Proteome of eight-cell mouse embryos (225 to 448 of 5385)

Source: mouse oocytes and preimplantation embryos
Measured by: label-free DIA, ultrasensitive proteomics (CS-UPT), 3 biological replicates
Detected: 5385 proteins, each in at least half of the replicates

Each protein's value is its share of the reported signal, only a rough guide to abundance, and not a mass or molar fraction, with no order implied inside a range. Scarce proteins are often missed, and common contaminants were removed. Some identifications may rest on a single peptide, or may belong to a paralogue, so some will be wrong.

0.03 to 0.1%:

| symbol | description |
| --- | --- |
| Aco2 | Aconitate hydratase, mitochondrial |
| Acp1 | Low molecular weight phosphotyrosine protein phosphatase |
| Actb | Actin, cytoplasmic 1 |
| Actn1 | Alpha-actinin-1 |
| Adk | Adenosine kinase |
| Adrm1 | Proteasomal ubiquitin receptor ADRM1 |
| Ahsa1 | Activator of 90 kDa heat shock protein ATPase homolog 1 |
| Aifm1 | Apoptosis-inducing factor 1, mitochondrial |
| Aldh4a1 | Delta-1-pyrroline-5-carboxylate dehydrogenase, mitochondrial |
| Alpg | Alkaline phosphatase, germ cell type |
| Anxa6 | Annexin A6 |
| Apoo | MICOS complex subunit Mic26 |
| Arcn1 | Coatomer subunit delta |
| Atp1a1 | Sodium/potassium-transporting ATPase subunit alpha-1 |
| Atp5f1c | ATP synthase F(1) complex subunit gamma, mitochondrial |
| Atp5if1 | ATPase inhibitor, mitochondrial |
| Atp6v0d1 | V-type proton ATPase subunit d 1 |
| Atp6v1a | V-type proton ATPase catalytic subunit A |
| Atp6v1b2 | V-type proton ATPase subunit B, brain isoform |
| Atp6v1e1 | V-type proton ATPase subunit E 1 |
| Bub1b | Mitotic checkpoint serine/threonine-protein kinase BUB1 beta |
| Calm1/Calm2/Calm3 | Calmodulin-1 |
| Calr | Calreticulin |
| Canx | Calnexin |
| Capza1 | F-actin-capping protein subunit alpha-1 |
| Capzb | F-actin-capping protein subunit beta |
| Carhsp1 | Calcium-regulated heat stable protein 1 |
| Cbr1 | Carbonyl reductase [NADPH] 1 |
| Ccdc110 | Coiled-coil domain-containing protein 110 |
| Cct4 | T-complex protein 1 subunit delta |
| Cdo1 | Cysteine dioxygenase type 1 |
| Cfl2 | Cofilin-2 |
| Chchd3 | MICOS complex subunit Mic19 |
| Chdh | Choline dehydrogenase, mitochondrial |
| Cit | Citron Rho-interacting kinase |
| Clint1 | Clathrin interactor 1 |
| Cmpk1 | UMP-CMP kinase |
| Cops4 | COP9 signalosome complex subunit 4 |
| Cops7a | COP9 signalosome complex subunit 7a |
| Coro1c | Coronin-1C |
| Cox4i1 | Cytochrome c oxidase subunit 4 isoform 1, mitochondrial |
| Cox6c | Cytochrome c oxidase subunit 6C |
| Cpt2 | Carnitine O-palmitoyltransferase 2, mitochondrial |
| Crym | Ketimine reductase mu-crystallin |
| Cse1l | Exportin-2 |
| Ctps1 | CTP synthase 1 |
| Cyb5r3 | NADH-cytochrome b5 reductase 3 |
| Cycs | Cytochrome c, somatic |
| Daglb | Diacylglycerol lipase-beta |
| Dcakd | Dephospho-CoA kinase domain-containing protein |
| Ddost | Dolichyl-diphosphooligosaccharide--protein glycosyltransferase 48 kDa subunit |
| Ddt | D-dopachrome decarboxylase |
| Ddx1 | ATP-dependent RNA helicase DDX1 |
| Ddx19a | ATP-dependent RNA helicase DDX19A |
| Ddx21 | Nucleolar RNA helicase 2 |
| Ddx3x | ATP-dependent RNA helicase DDX3X |
| Ddx5 | Probable ATP-dependent RNA helicase DDX5 |
| Diaph1 | Protein diaphanous homolog 1 |
| Dlat | Dihydrolipoyllysine-residue acetyltransferase component of pyruvate dehydrogenase complex, mitochondrial |
| Dnaja1 | DnaJ homolog subfamily A member 1 |
| Dstn | Destrin |
| Dync1h1 | Cytoplasmic dynein 1 heavy chain 1 |
| Ecpas | Proteasome adapter and scaffold protein ECM29 |
| Ecsit | Evolutionarily conserved signaling intermediate in Toll pathway, mitochondrial |
| Edc4 | Enhancer of mRNA-decapping protein 4 |
| Eea1 | Early endosome antigen 1 |
| Eef1b | Elongation factor 1-beta |
| Eif2s1 | Eukaryotic translation initiation factor 2 subunit 1 |
| Eif2s2 | Eukaryotic translation initiation factor 2 subunit 2 |
| Eif2s3y | Eukaryotic translation initiation factor 2 subunit 3, Y-linked |
| Eif3a | Eukaryotic translation initiation factor 3 subunit A |
| Eif5 | Eukaryotic translation initiation factor 5 |
| Eif6 | Eukaryotic translation initiation factor 6 |
| Eprs1 | Bifunctional glutamate/proline--tRNA ligase |
| Exoc5 | Exocyst complex component 5 |
| Fabp5 | Fatty acid-binding protein 5 |
| Fam151a | Protein FAM151A |
| Fau | Ubiquitin-like FUBI-ribosomal protein eS30 fusion protein |
| Fbxw15 | F-box/WD repeat-containing protein 15 |
| Fkbp4 | Peptidyl-prolyl cis-trans isomerase FKBP4 |
| Flnb | Filamin-B |
| Fxr1 | RNA-binding protein FXR1 |
| Gatd3 | Glutamine amidotransferase-like class 1 domain-containing protein 3, mitochondrial |
| Gbe1 | 1,4-alpha-glucan-branching enzyme |
| Get3 | ATPase GET3 |
| Glrx | Glutaredoxin-1 |
| Gpd1l | Glycerol-3-phosphate dehydrogenase 1-like protein |
| Gps1 | COP9 signalosome complex subunit 1 |
| Hint1 | Adenosine 5'-monophosphoramidase HINT1 |
| Hmgb1 | High mobility group protein B1 |
| Hnrnpa1 | Heterogeneous nuclear ribonucleoprotein A1 |
| Hnrnpa2b1 | Heterogeneous nuclear ribonucleoproteins A2/B1 |
| Hnrnpc | Heterogeneous nuclear ribonucleoproteins C1/C2 |
| Hnrnpk | Heterogeneous nuclear ribonucleoprotein K |
| Hnrnpu | Heterogeneous nuclear ribonucleoprotein U |
| Hspa2 | Heat shock-related 70 kDa protein 2 |
| Huwe1 | E3 ubiquitin-protein ligase HUWE1 |
| Hyou1 | Hypoxia up-regulated protein 1 |
| Iars1 | Isoleucine--tRNA ligase, cytoplasmic |
| Idh1 | Isocitrate dehydrogenase [NADP] cytoplasmic |
| Ipo7 | Importin-7 |
| Kdm2b | Lysine-specific demethylase 2B |
| Khdc1a/Khdc1c | KH homology domain-containing protein 1A |
| Lancl1 | Glutathione S-transferase LANCL1 |
| Lrrc47 | Leucine-rich repeat-containing protein 47 |
| Map4 | Microtubule-associated protein 4 |
| Mat2a | S-adenosylmethionine synthase isoform type-2 |
| Me2 | NAD-dependent malic enzyme, mitochondrial |
| Mecr | Enoyl-[acyl-carrier-protein] reductase, mitochondrial |
| Mthfd1 | C-1-tetrahydrofolate synthase, cytoplasmic |
| Myh10 | Myosin-10 |
| Myh9 | Myosin-9 |
| Myl12b | Myosin regulatory light chain 12B |
| Nasp | Nuclear autoantigenic sperm protein |
| Naxe | NAD(P)H-hydrate epimerase |
| Ncl | Nucleolin |
| Ndufa4 | Cytochrome c oxidase subunit NDUFA4 |
| Nlrp4b | NACHT, LRR and PYD domains-containing protein 4B |
| Npm1 | Nucleophosmin |
| Nup85 | Nuclear pore complex protein Nup85 |
| Oas1c | Inactive 2'-5' oligoadenylate synthetase 1C |
| Pafah1b1 | Platelet-activating factor acetylhydrolase IB subunit beta |
| Pank2 | Pantothenate kinase 2, mitochondrial |
| Park7 | Parkinson disease protein 7 homolog |
| Pc | Pyruvate carboxylase, mitochondrial |
| Pdcd6ip | Programmed cell death 6-interacting protein |
| Pdha1 | Pyruvate dehydrogenase E1 component subunit alpha, somatic form, mitochondrial |
| Pdhb | Pyruvate dehydrogenase E1 component subunit beta, mitochondrial |
| Pdia6 | Protein disulfide-isomerase A6 |
| Pdxp | Chronophin |
| Pgls | 6-phosphogluconolactonase |
| Phgdh | D-3-phosphoglycerate dehydrogenase |
| Pik3r1 | Phosphatidylinositol 3-kinase regulatory subunit alpha |
| Pls1 | Plastin-1 |
| Ppib | Peptidyl-prolyl cis-trans isomerase B |
| Ppp2r1a | Serine/threonine-protein phosphatase 2A 65 kDa regulatory subunit A alpha isoform |
| Prodh | Proline dehydrogenase 1, mitochondrial |
| Psma1 | Proteasome subunit alpha type-1 |
| Psma6 | Proteasome subunit alpha type-6 |
| Psma7 | Proteasome subunit alpha type-7 |
| Psmb6 | Proteasome subunit beta type-6 |
| Psmc1 | 26S proteasome regulatory subunit 4 |
| Psmc2 | 26S proteasome regulatory subunit 7 |
| Psmd11 | 26S proteasome non-ATPase regulatory subunit 11 |
| Psmd9 | 26S proteasome non-ATPase regulatory subunit 9 |
| Psmf1 | Proteasome inhibitor PI31 subunit |
| Qars1 | Glutamine--tRNA ligase |
| Qdpr | Dihydropteridine reductase |
| Rab21 | Ras-related protein Rab-21 |
| Rab5c | Ras-related protein Rab-5C |
| Rac1 | Ras-related C3 botulinum toxin substrate 1 |
| Racgap1 | Rac GTPase-activating protein 1 |
| Rack1 | Small ribosomal subunit protein RACK1 |
| Ranbp1 | Ran-specific GTPase-activating protein |
| Rars1 | Arginine--tRNA ligase, cytoplasmic |
| Rbx1 | E3 ubiquitin-protein ligase RBX1 |
| Rhpn2 | Rhophilin-2 |
| Rpl11 | Large ribosomal subunit protein uL5 |
| Rpl12 | Large ribosomal subunit protein uL11 |
| Rpl14 | Large ribosomal subunit protein eL14 |
| Rpl15 | Large ribosomal subunit protein eL15 |
| Rpl17 | Large ribosomal subunit protein uL22 |
| Rpl19 | Large ribosomal subunit protein eL19 |
| Rpl22 | Large ribosomal subunit protein eL22 |
| Rpl23a | Large ribosomal subunit protein uL23 |
| Rpl27 | Large ribosomal subunit protein eL27 |
| Rpl27a | Large ribosomal subunit protein uL15 |
| Rpl29 | Large ribosomal subunit protein eL29 |
| Rpl31 | Large ribosomal subunit protein eL31 |
| Rpl35a | Large ribosomal subunit protein eL33 |
| Rpl4 | Large ribosomal subunit protein uL4 |
| Rpl8 | Large ribosomal subunit protein uL2 |
| Rplp0 | Large ribosomal subunit protein uL10 |
| Rps11 | Small ribosomal subunit protein uS17 |
| Rps16 | Small ribosomal subunit protein uS9 |
| Rps18 | Small ribosomal subunit protein uS13 |
| Rps19 | Small ribosomal subunit protein eS19 |
| Rps23 | Small ribosomal subunit protein uS12 |
| Rps3 | Small ribosomal subunit protein uS3 |
| Rps3a | Small ribosomal subunit protein eS1 |
| Rps5 | Small ribosomal subunit protein uS7 |
| Rps6 | Small ribosomal subunit protein eS6 |
| Rps7 | Small ribosomal subunit protein eS7 |
| Rpsa | Small ribosomal subunit protein uS2 |
| Ruvbl2 | RuvB-like 2 |
| Sec23a | Protein transport protein Sec23A |
| Sfpq | Splicing factor, proline- and glutamine-rich |
| Skp1 | S-phase kinase-associated protein 1 |
| Slc25a1 | Tricarboxylate transport protein, mitochondrial |
| Slc3a2 | Amino acid transporter heavy chain SLC3A2 |
| Snx12 | Sorting nexin-12 |
| Srsf3 | Serine/arginine-rich splicing factor 3 |
| Stoml2 | Stomatin-like protein 2, mitochondrial |
| Sumo2 | Small ubiquitin-related modifier 2 |
| Tacc3 | Transforming acidic coiled-coil-containing protein 3 |
| Tbca | Tubulin-specific chaperone A |
| Tcl1b2 | Protein TCL1B2 |
| Tmed9 | Transmembrane emp24 domain-containing protein 9 |
| Tmem201 | Transmembrane protein 201 |
| Tpd52l2 | Tumor protein D54 |
| Tpi1 | Triosephosphate isomerase |
| Tpt1 | Translationally-controlled tumor protein |
| Trim28 | Transcription intermediary factor 1-beta |
| Tuba3a | Tubulin alpha-3 chain |
| Tubb2b | Tubulin beta-2B chain |
| Txnl1 | Thioredoxin-like protein 1 |
| Ube2g1 | Ubiquitin-conjugating enzyme E2 G1 |
| Ube2i | SUMO-conjugating enzyme UBC9 |
| Ube2m | NEDD8-conjugating enzyme Ubc12 |
| Ube2v1 | Ubiquitin-conjugating enzyme E2 variant 1 |
| Ube2v2 | Ubiquitin-conjugating enzyme E2 variant 2 |
| Ubr4 | E3 ubiquitin-protein ligase UBR4 |
| Uchl3 | Ubiquitin carboxyl-terminal hydrolase isozyme L3 |
| Uqcrc1 | Cytochrome b-c1 complex subunit 1, mitochondrial |
| Uqcrc2 | Cytochrome b-c1 complex subunit 2, mitochondrial |
| Uqcrfs1 | Cytochrome b-c1 complex subunit Rieske, mitochondrial |
| Vac14 | Protein VAC14 homolog |
| Vapa | Vesicle-associated membrane protein-associated protein A |
| Vdac2 | Non-selective voltage-gated ion channel VDAC2 |
| Vps4a | Vacuolar protein sorting-associated protein 4A |
| Vta1 | Vacuolar protein sorting-associated protein VTA1 homolog |
| Ywhah | 14-3-3 protein eta |
| Ywhaq | 14-3-3 protein theta |
| Znf496 | Zinc finger protein 496 |